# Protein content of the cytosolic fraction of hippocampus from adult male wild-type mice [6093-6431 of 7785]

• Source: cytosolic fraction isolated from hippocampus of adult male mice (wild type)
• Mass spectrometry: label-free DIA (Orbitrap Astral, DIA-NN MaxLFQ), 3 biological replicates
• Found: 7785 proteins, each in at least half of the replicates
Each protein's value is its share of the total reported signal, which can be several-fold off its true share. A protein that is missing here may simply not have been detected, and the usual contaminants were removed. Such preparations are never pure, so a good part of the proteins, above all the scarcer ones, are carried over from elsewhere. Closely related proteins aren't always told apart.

LEM domain-containing protein 2 (Lemd2): 1.6 ppm; Endosome/lysosome-associated apoptosis and autophagy regulator 1 (Elapor1): 1.6 ppm; Protein FRA10AC1 homolog (Fra10ac1): 1.6 ppm; Stomatin (Stom): 1.6 ppm; Equilibrative nucleoside transporter 2 (Slc29a2): 1.6 ppm; Pre-mRNA-splicing factor 38B (Prpf38b): 1.6 ppm; NHL repeat-containing protein 3 (Nhlrc3): 1.6 ppm; Tryptophan--tRNA ligase, mitochondrial (Wars2): 1.6 ppm.
Histone deacetylase 8 (Hdac8): 1.6 ppm; BBSome complex member BBS4 (Bbs4): 1.6 ppm; Zinc finger protein 771 (Znf771): 1.6 ppm; Leucine-rich repeat-containing protein 4C (Lrrc4c): 1.6 ppm; NPC intracellular cholesterol transporter 1 (Npc1): 1.6 ppm; Receptor-type tyrosine-protein phosphatase kappa (Ptprk): 1.6 ppm; Rho guanine nucleotide exchange factor 10-like protein (Arhgef10l): 1.6 ppm; Large ribosomal subunit protein mL38 (Mrpl38): 1.6 ppm.
Mannosyl-oligosaccharide 1,2-alpha-mannosidase IB (Man1a2): 1.6 ppm; Negative elongation factor E (Nelfe): 1.6 ppm; Adiponectin receptor protein 1 (Adipor1): 1.6 ppm; Endosome/lysosome-associated apoptosis and autophagy regulator family member 2 (Elapor2): 1.6 ppm; H-2 class I histocompatibility antigen, Q10 alpha chain (H2-Q10): 1.6 ppm; Proteasome subunit beta type-10 (Psmb10): 1.6 ppm; Voltage-gated potassium channel subunit beta-3 (Kcnab3): 1.5 ppm; Nuclear RNA export factor 1 (Nxf1): 1.5 ppm.
Basal cell adhesion molecule (Bcam): 1.5 ppm; Lysosomal cholesterol signaling protein (Gpr155): 1.5 ppm; Mitochondrial intermediate peptidase (Mipep): 1.5 ppm; BCL2/adenovirus E1B 19 kDa protein-interacting protein 3-like (Bnip3l): 1.5 ppm; Branched-chain alpha-ketoacid dehydrogenase kinase (Bckdk): 1.5 ppm; Cleavage and polyadenylation specificity factor subunit 1 (Cpsf1): 1.5 ppm; Somatostatin (Sst): 1.5 ppm; U5 small nuclear ribonucleoprotein TSSC4 (Tssc4): 1.5 ppm.
Protein-cysteine N-palmitoyltransferase HHAT-like protein (Hhatl): 1.5 ppm; Nucleoporin Nup43 (Nup43): 1.5 ppm; Multidrug resistance-associated protein 1 (Abcc1): 1.5 ppm; Thioredoxin domain-containing protein 15 (Txndc15): 1.5 ppm; Prolyl 4-hydroxylase subunit alpha-1 (P4ha1): 1.5 ppm; Pre-mRNA-splicing factor SYF1 (Xab2): 1.5 ppm; Heparan sulfate 2-O-sulfotransferase 1 (Hs2st1): 1.5 ppm; Prothrombin (F2): 1.5 ppm.
Transmembrane protein 100 (Tmem100): 1.5 ppm; Protein C-mannosyl-transferase DPY19L3 (Dpy19l3): 1.5 ppm; Protein DENND6B (Dennd6b): 1.5 ppm; Sialidase-1 (Neu1): 1.5 ppm; Transmembrane protein 108 (Tmem108): 1.5 ppm; BBSome complex member BBS5 (Bbs5): 1.5 ppm; KxDL motif-containing protein 1 (Kxd1): 1.5 ppm; Translocating chain-associated membrane protein 1 (Tram1): 1.5 ppm.
ATPase PAAT (Paat): 1.5 ppm; Plasma protease C1 inhibitor (Serping1): 1.5 ppm; Xaa-Pro aminopeptidase 3 (Xpnpep3): 1.5 ppm; General transcription factor IIE subunit 1 (Gtf2e1): 1.5 ppm; Phospholipid scramblase 4 (Plscr4): 1.5 ppm; Peroxisomal membrane protein PEX16 (Pex16): 1.5 ppm; Solute carrier family 35 member E1 (Slc35e1): 1.5 ppm; Syntabulin (Sybu): 1.5 ppm.
Ubiquitin-like protein ISG15 (Isg15): 1.5 ppm; MICOS complex subunit Mic27 (Apool): 1.5 ppm; Glycerophosphodiester phosphodiesterase domain-containing protein 5 (Gdpd5): 1.5 ppm; Thioredoxin domain-containing protein 16 (Txndc16): 1.5 ppm; Coiled-coil domain-containing protein 32 (Ccdc32): 1.5 ppm; Cilia- and flagella-associated protein 298 (Cfap298): 1.5 ppm; Serine palmitoyltransferase 2 (Sptlc2): 1.5 ppm; Transmembrane protein 106B (Tmem106b): 1.5 ppm.
Wings apart-like protein homolog (Wapl): 1.5 ppm; Protein FAN (Nsmaf): 1.5 ppm; U6 snRNA-associated Sm-like protein LSm5 (Lsm5): 1.5 ppm; Peripherin (Prph): 1.5 ppm; Progestin and adipoQ receptor family member 4 (Paqr4): 1.5 ppm; Pseudouridylate synthase 1 homolog (Pus1): 1.5 ppm; NAD kinase (Nadk): 1.5 ppm; G/T mismatch-specific thymine DNA glycosylase (Tdg): 1.5 ppm.
Small integral membrane protein 29 (Smim29): 1.5 ppm; F-box/LRR-repeat protein 4 (Fbxl4): 1.5 ppm; Serine/threonine-protein phosphatase 4 regulatory subunit 3B (Ppp4r3b): 1.5 ppm; Biogenesis of lysosome-related organelles complex 1 subunit 2 (Bloc1s2): 1.4 ppm; Josephin-2 (Josd2): 1.4 ppm; Nucleotide triphosphate diphosphatase NUDT15 (Nudt15): 1.4 ppm; Large ribosomal subunit protein uL1m (Mrpl1): 1.4 ppm; Ubiquitin carboxyl-terminal hydrolase 28 (Usp28): 1.4 ppm.
Potassium voltage-gated channel subfamily KQT member 5 (Kcnq5): 1.4 ppm; Inositol monophosphatase 2 (Impa2): 1.4 ppm; Ankyrin repeat- and BTB/POZ domain-containing protein 3 (Abtb3): 1.4 ppm; E3 ubiquitin-protein ligase ZNF598 (Znf598): 1.4 ppm; DNA-directed RNA polymerase III subunit RPC4 (Polr3d): 1.4 ppm; Motile sperm domain-containing protein 2 (Mospd2): 1.4 ppm; Polyglutamine-binding protein 1 (Pqbp1): 1.4 ppm; Fibromodulin (Fmod): 1.4 ppm.
Sulfide:quinone oxidoreductase, mitochondrial (Sqor): 1.4 ppm; Protein FAM118B (Fam118b): 1.4 ppm; MAPK regulated corepressor interacting protein 2 (Mcrip2): 1.4 ppm; Transmembrane protein 120A (Tmem120a): 1.4 ppm; Mitochondrial potassium channel ATP-binding subunit (Abcb8): 1.4 ppm; Ephrin type-B receptor 1 (Ephb1): 1.4 ppm; Kelch repeat and BTB domain-containing protein 3 (Kbtbd3): 1.4 ppm; Hyccin (Hycc1): 1.4 ppm.
Proton-coupled amino acid transporter 1 (Slc36a1): 1.4 ppm; Ephrin-B1 (Efnb1): 1.4 ppm; SLIT and NTRK-like protein 2 (Slitrk2): 1.4 ppm; Potassium/sodium hyperpolarization-activated cyclic nucleotide-gated channel 3 (Hcn3): 1.4 ppm; NUAK family SNF1-like kinase 1 (Nuak1): 1.4 ppm; Tropomodulin-3 (Tmod3): 1.4 ppm; Centrin-2 (Cetn2): 1.4 ppm; Mpv17-like protein (Mpv17l): 1.4 ppm.
SAM and SH3 domain-containing protein 3 (Sash3): 1.4 ppm; Ninjurin-1 (Ninj1): 1.4 ppm; Semaphorin-6D (Sema6d): 1.4 ppm; Transmembrane protein 179 (Tmem179): 1.4 ppm; Mitochondrial import inner membrane translocase subunit Tim8 A (Timm8a1): 1.4 ppm; Peroxisomal ATPase PEX6 (Pex6): 1.4 ppm; Methenyltetrahydrofolate synthase domain-containing protein (Mthfsd): 1.4 ppm; Cyclin-dependent kinase 19 (Cdk19): 1.4 ppm.
Pre-B-cell leukemia transcription factor 2 (Pbx2): 1.4 ppm; Intraflagellar transport protein 56 (Ift56): 1.4 ppm; V-set and transmembrane domain-containing protein 2B (Vstm2b): 1.4 ppm; Dehydrogenase/reductase SDR family member 6 (Bdh2): 1.4 ppm; Probable ATP-dependent RNA helicase DDX41 (Ddx41): 1.4 ppm; Tetraspanin-9 (Tspan9): 1.4 ppm; PRELI domain containing protein 3A (Prelid3a): 1.4 ppm; Pop1: 1.4 ppm.
Potassium voltage-gated channel subfamily KQT member 3 (Kcnq3): 1.4 ppm; Cytoplasmic dynein 2 light intermediate chain 1 (Dync2li1): 1.4 ppm; Slit homolog 2 protein (Slit2): 1.4 ppm; TLC domain-containing protein 4 (Tlcd4): 1.4 ppm; Probable proline--tRNA ligase, mitochondrial (Pars2): 1.4 ppm; Ubiquitin-like protein 3 (Ubl3): 1.4 ppm; Cysteine protease ATG4D (Atg4d): 1.4 ppm; Ran-binding protein 17 (Ranbp17): 1.4 ppm.
Inter-alpha-trypsin inhibitor heavy chain H1 (Itih1): 1.4 ppm; Evolutionarily conserved signaling intermediate in Toll pathway, mitochondrial (Ecsit): 1.4 ppm; Fucose-1-phosphate guanylyltransferase (Fpgt): 1.4 ppm; Hematopoietic lineage cell-specific protein (Hcls1): 1.4 ppm; Ribosomal oxygenase 2 (Riox2): 1.4 ppm; Zinc finger CCHC domain-containing protein 8 (Zcchc8): 1.4 ppm; Coiled-coil domain-containing protein 120 (Ccdc120): 1.4 ppm; Transmembrane protein 178A (Tmem178a): 1.4 ppm.
Nuclear receptor corepressor 1 (Ncor1): 1.4 ppm; Dual specificity tyrosine-phosphorylation-regulated kinase 1B (Dyrk1b): 1.3 ppm; Sodium channel regulatory subunit beta-4 (Scn4b): 1.3 ppm; CUGBP Elav-like family member 6 (Celf6): 1.3 ppm; Serine/threonine-protein kinase Nek6 (Nek6): 1.3 ppm; Selenocysteine insertion sequence-binding protein 2-like (Secisbp2l): 1.3 ppm; Septin-10 (Septin10): 1.3 ppm; Growth arrest-specific protein 2 (Gas2): 1.3 ppm.
Protein FAM118A (Fam118a): 1.3 ppm; Alpha-1,6-mannosyl-glycoprotein 2-beta-N-acetylglucosaminyltransferase (Mgat2): 1.3 ppm; LIM domain-binding protein 2 (Ldb2): 1.3 ppm; Protein canopy homolog 4 (Cnpy4): 1.3 ppm; Tro: 1.3 ppm; Protein FAM219A (Fam219a): 1.3 ppm; EP300-interacting inhibitor of differentiation 2 (Eid2): 1.3 ppm; Voltage-dependent T-type calcium channel subunit alpha-1H (Cacna1h): 1.3 ppm.
Nuclear transcription factor Y subunit beta (Nfyb): 1.3 ppm; Unconventional myosin-If (Myo1f): 1.3 ppm; Histone deacetylase 3 (Hdac3): 1.3 ppm; Pleckstrin homology domain-containing family F member 1 (Plekhf1): 1.3 ppm; Pleckstrin homology-like domain family A member 3 (Phlda3): 1.3 ppm; Calcium/calmodulin-dependent protein kinase type 1G (Camk1g): 1.3 ppm; Histone H1.1 (H1-1): 1.3 ppm; Paralemmin-3 (Palm3): 1.3 ppm.
Serine/threonine-protein kinase tousled-like 2 (Tlk2): 1.3 ppm; High affinity choline transporter 1 (Slc5a7): 1.3 ppm; Solute carrier family 49 member 4 (Slc49a4): 1.3 ppm; Dehydrogenase/reductase SDR family member 11 (Dhrs11): 1.3 ppm; DNA-directed RNA polymerase III subunit RPC5 (Polr3e): 1.3 ppm; UDP-glucose 6-dehydrogenase (Ugdh): 1.3 ppm; E3 ubiquitin-protein ligase RING1 (Ring1): 1.3 ppm; Bridge-like lipid transfer protein family member 2 (Bltp2): 1.3 ppm.
Large ribosomal subunit protein uL16m (Mrpl16): 1.3 ppm; Transcription factor 4 (Tcf4): 1.3 ppm; Formylglycine-generating enzyme (Sumf1): 1.3 ppm; Complement C4-B (C4b): 1.3 ppm; Cytochrome P450 20A1 (Cyp20a1): 1.3 ppm; Calcium-activated potassium channel subunit beta-4 (Kcnmb4): 1.3 ppm; Chd3: 1.3 ppm; Plasma kallikrein (Klkb1): 1.3 ppm.
Inhibitor of carbonic anhydrase (Inhca): 1.3 ppm; Nuclear pore complex protein Nup88 (Nup88): 1.3 ppm; Glutaminyl-peptide cyclotransferase (Qpct): 1.3 ppm; Alpha-(1,6)-fucosyltransferase (Fut8): 1.3 ppm; DNA-directed RNA polymerases I, II, and III subunit RPABC5 (Polr2l): 1.3 ppm; Phenylalanine--tRNA ligase, mitochondrial (Fars2): 1.3 ppm; Calpain-15 (Capn15): 1.3 ppm; Diablo IAP-binding mitochondrial protein (Diablo): 1.3 ppm.
Kazrin (Kazn): 1.3 ppm; Xpr1: 1.3 ppm; Steryl-sulfatase (Sts): 1.3 ppm; Tor2a: 1.3 ppm; ATP-binding cassette sub-family B member 6 (Abcb6): 1.3 ppm; Leukotriene-B4 omega-hydroxylase 3 (Cyp4f14): 1.3 ppm; DDB1- and CUL4-associated factor 10 (Dcaf10): 1.3 ppm; Beta-mannosidase (Manba): 1.3 ppm.
Pdzd2: 1.2 ppm; Exosome complex component CSL4 (Exosc1): 1.2 ppm; Lateral signaling target protein 2 homolog (Zfyve28): 1.2 ppm; Gamma-aminobutyric acid receptor subunit delta (Gabrd): 1.2 ppm; Protein tyrosine phosphatase type IVA 3 (Ptp4a3): 1.2 ppm; Slc13a4: 1.2 ppm; Protein S100-A11 (S100a11): 1.2 ppm; Growth arrest-specific protein 6 (Gas6): 1.2 ppm.
Small ribosomal subunit protein mS23 (Mrps23): 1.2 ppm; Oligosaccharyltransferase complex subunit OSTC (Ostc): 1.2 ppm; WW domain-binding protein 11 (Wbp11): 1.2 ppm; Uncharacterized protein (B630019K06Rik): 1.2 ppm; Brd3os: 1.2 ppm; 1-acylglycerol-3-phosphate O-acyltransferase ABHD5 (Abhd5): 1.2 ppm; Protein FRG1 (Frg1): 1.2 ppm; Mortality factor 4-like protein 2 (Morf4l2): 1.2 ppm.
Integrator complex assembly factor BRAT1 (Brat1): 1.2 ppm; Caveolin-1 (Cav1): 1.2 ppm; Gem-associated protein 7 (Gemin7): 1.2 ppm; Solute carrier family 15 member 2 (Slc15a2): 1.2 ppm; Angiomotin (Amot): 1.2 ppm; Alpha-2A adrenergic receptor (Adra2a): 1.2 ppm; Sodium-dependent noradrenaline transporter (Slc6a2): 1.2 ppm; Histidine-rich glycoprotein (Hrg): 1.2 ppm.
Neuropilin and tolloid-like protein 1 (Neto1): 1.2 ppm; RNA polymerase-associated protein LEO1 (Leo1): 1.2 ppm; Spryd3: 1.2 ppm; tRNA-splicing endonuclease subunit Sen15 (Tsen15): 1.2 ppm; Activin receptor type-1 (Acvr1): 1.2 ppm; Dolichyl-diphosphooligosaccharide--protein glycosyltransferase subunit MAGT1 (Magt1): 1.2 ppm; Excitatory amino acid transporter 4 (Slc1a6): 1.2 ppm; Dynein axonemal assembly factor 10 (Dnaaf10): 1.2 ppm.
B-cell CLL/lymphoma 9-like protein (Bcl9l): 1.2 ppm; Kin of IRRE-like protein 3 (Kirrel3): 1.2 ppm; Synaptotagmin-like protein 2 (Sytl2): 1.2 ppm; AP-4 complex accessory subunit RUSC1 (Rusc1): 1.2 ppm; Transmembrane protein 72 (Tmem72): 1.2 ppm; Muscarinic acetylcholine receptor M3 (Chrm3): 1.2 ppm; Sushi domain-containing protein 2 (Susd2): 1.2 ppm; Serine/threonine-protein phosphatase 4 regulatory subunit 1 (Ppp4r1): 1.2 ppm.
Fetuin-B (Fetub): 1.2 ppm; Homeobox protein PKNOX2 (Pknox2): 1.2 ppm; ATP-binding cassette sub-family C member 4 (Abcc4): 1.2 ppm; Serine/threonine-protein kinase PAK 6 (Pak6): 1.2 ppm; Leucine-rich repeat-containing protein 4 (Lrrc4): 1.2 ppm; Glutathione peroxidase 3 (Gpx3): 1.2 ppm; Epidermal growth factor receptor kinase substrate 8-like protein 2 (Eps8l2): 1.2 ppm; Protein sprouty homolog 2 (Spry2): 1.2 ppm.
Translation factor Guf1, mitochondrial (Guf1): 1.2 ppm; Ubiquitin-conjugating enzyme E2 E2 (Ube2e2): 1.2 ppm; Epithelial membrane protein 2 (Emp2): 1.2 ppm; Solute carrier organic anion transporter family member 3A1 (Slco3a1): 1.2 ppm; Serine/threonine-protein kinase D1 (Prkd1): 1.2 ppm; Protein CREG1 (Creg1): 1.2 ppm; 1500009L16Rik: 1.2 ppm; Ectonucleoside triphosphate diphosphohydrolase 3 (Entpd3): 1.2 ppm.
Small ribosomal subunit protein mS35 (Mrps35): 1.2 ppm; Neutral amino acid uniporter 4 (Slc36a4): 1.2 ppm; N-acyl-aromatic-L-amino acid amidohydrolase (carboxylate-forming) (Acy3): 1.2 ppm; Phospholipid-transporting ATPase ABCA1 (Abca1): 1.2 ppm; Transducin-like enhancer protein 1 (Tle1): 1.2 ppm; Synaptic vesicular amine transporter (Slc18a2): 1.2 ppm; Protein BUD31 homolog (Bud31): 1.2 ppm; Galnt9: 1.2 ppm.
E3 ubiquitin-protein ligase MIB2 (Mib2): 1.2 ppm; Mitogen-activated protein kinase kinase kinase 12 (Map3k12): 1.2 ppm; Mitogen-activated protein kinase kinase kinase 9 (Map3k9): 1.2 ppm; Guanine nucleotide exchange factor subunit RIC1 (Ric1): 1.1 ppm; Ncbp2as2: 1.1 ppm; Tyrosine-protein kinase JAK2 (Jak2): 1.1 ppm; RING finger and SPRY domain-containing protein 1 (Rspry1): 1.1 ppm; G patch domain-containing protein 11 (Gpatch11): 1.1 ppm.
Rho-related GTP-binding protein RhoQ (Rhoq): 1.1 ppm; Sphingosine-1-phosphate phosphatase 1 (Sgpp1): 1.1 ppm; Intraflagellar transport protein 52 homolog (Ift52): 1.1 ppm; Intraflagellar transport protein 172 homolog (Ift172): 1.1 ppm; Contactin-associated protein like 5-3 (Cntnap5c): 1.1 ppm; Ankyrin repeat domain-containing protein 54 (Ankrd54): 1.1 ppm; Mesoderm-specific transcript protein (Mest): 1.1 ppm; GDP-fucose protein O-fucosyltransferase 4 (Fut11): 1.1 ppm.
Large ribosomal subunit protein uL11m (Mrpl11): 1.1 ppm; Hydroxymethylglutaryl-CoA synthase, mitochondrial (Hmgcs2): 1.1 ppm; Tumor necrosis factor alpha-induced protein 8-like protein 2 (Tnfaip8l2): 1.1 ppm; Golgi-associated plant pathogenesis-related protein 1 (Glipr2): 1.1 ppm; Carbonic anhydrase-related protein (Ca8): 1.1 ppm; Ectonucleotide pyrophosphatase/phosphodiesterase family member 1 (Enpp1): 1.1 ppm; Protein FAM193A (Fam193a): 1.1 ppm; Disks large homolog 5 (Dlg5): 1.1 ppm.
Leucine-rich repeat and fibronectin type-III domain-containing protein 3 (Lrfn3): 1.1 ppm; U7 snRNA-associated Sm-like protein LSm11 (Lsm11): 1.1 ppm; Protein O-glucosyltransferase 3 (Poglut3): 1.1 ppm; Pleckstrin homology domain-containing family O member 1 (Plekho1): 1.1 ppm; TBC1 domain family member 9 (Tbc1d9): 1.1 ppm; Negative elongation factor A (Nelfa): 1.1 ppm; Peripheral-type benzodiazepine receptor-associated protein 1 (Tspoap1): 1.1 ppm; E3 ubiquitin-protein ligase NEURL1 (Neurl1): 1.1 ppm.
m7GpppN-mRNA hydrolase NUDT17 (Nudt17): 1.1 ppm; Rhomboid domain-containing protein 2 (Rhbdd2): 1.1 ppm; Calcium-binding protein 1 (Cabp1): 1.1 ppm; NEDD4-binding protein 3 (N4bp3): 1.1 ppm; FGGY carbohydrate kinase domain-containing protein (Fggy): 1.1 ppm; Carbohydrate sulfotransferase 1 (Chst1): 1.1 ppm; STE20-related kinase adapter protein beta (Stradb): 1.1 ppm; Prostate tumor-overexpressed gene 1 protein homolog (Ptov1): 1.1 ppm.
Uracil nucleotide/cysteinyl leukotriene receptor (Gpr17): 1.1 ppm; Prostaglandin reductase 1 (Ptgr1): 1.1 ppm; Glycerol-3-phosphate acyltransferase 4 (Gpat4): 1.1 ppm; Leucine-rich repeat and calponin homology domain-containing protein 2 (Lrch2): 1.1 ppm; Long-chain fatty acid transport protein 3 (Slc27a3): 1.1 ppm; Transmembrane protein 41A (Tmem41a): 1.1 ppm; Sodium-dependent serotonin transporter (Slc6a4): 1.1 ppm; Unconventional myosin-Ie (Myo1e): 1.1 ppm.
Serum paraoxonase/lactonase 3 (Pon3): 1.1 ppm; Insulin-like growth factor-binding protein 5 (Igfbp5): 1.1 ppm; LIM domain only protein 3 (Lmo3): 1.1 ppm; U1 small nuclear ribonucleoprotein C (Snrpc): 1.1 ppm; Large ribosomal subunit protein uL29m (Mrpl47): 1.1 ppm; Protein unc-80 homolog (Unc80): 1.1 ppm; Activating signal cointegrator 1 complex subunit 2 (Ascc2): 1.1 ppm; Mitogen-activated protein kinase 7 (Mapk7): 1.1 ppm.
Protein-S-isoprenylcysteine O-methyltransferase (Icmt): 1.1 ppm; Inositol hexakisphosphate and diphosphoinositol-pentakisphosphate kinase 2 (Ppip5k2): 1.1 ppm; Secretion-regulating guanine nucleotide exchange factor (Sergef): 1.1 ppm; Nuclear receptor subfamily 2 group F member 6 (Nr2f6): 1.1 ppm; Transcription elongation factor A protein-like 1 (Tceal1): 1.1 ppm; N(4)-(beta-N-acetylglucosaminyl)-L-asparaginase (Aga): 1.1 ppm; ATP synthase mitochondrial F1 complex assembly factor 2 (Atpaf2): 1.1 ppm; Metalloreductase STEAP3 (Steap3): 1.1 ppm.
Phosphatidylinositol polyphosphate 5-phosphatase type IV (Inpp5e): 1.1 ppm; Nuclear pore complex protein Nup98-Nup96 (Nup98): 1.1 ppm; Signal-induced proliferation-associated protein 1 (Sipa1): 1.1 ppm; Rho GTPase-activating protein 6 (Arhgap6): 1.1 ppm; AN1-type zinc finger protein 5 (Zfand5): 1.1 ppm; Golgin subfamily A member 5 (Golga5): 1.1 ppm; Ppp1r3d: 1.1 ppm; Serine/threonine-protein kinase 16 (Stk16): 1.1 ppm.
Ankyrin repeat and SOCS box protein 1 (Asb1): 1.1 ppm; C-Jun-amino-terminal kinase-interacting protein 2 (Mapk8ip2): 1.1 ppm; Phospholipid-transporting ATPase ABCA3 (Abca3): 1.1 ppm; Zinc finger protein with KRAB and SCAN domains 1 (Zkscan1): 1.1 ppm; Nephrocystin-1 (Nphp1): 1.1 ppm; PILR alpha-associated neural protein (Pianp): 1.1 ppm; Neuroendocrine convertase 1 (Pcsk1): 1.1 ppm; Protein spinster homolog 1 (Spns1): 1.1 ppm.
rRNA N(6)-adenosine-methyltransferase METTL5 (Mettl5): 1.1 ppm; SLAIN motif-containing protein 2 (Slain2): 1.1 ppm; 3110009E18Rik: 1 ppm.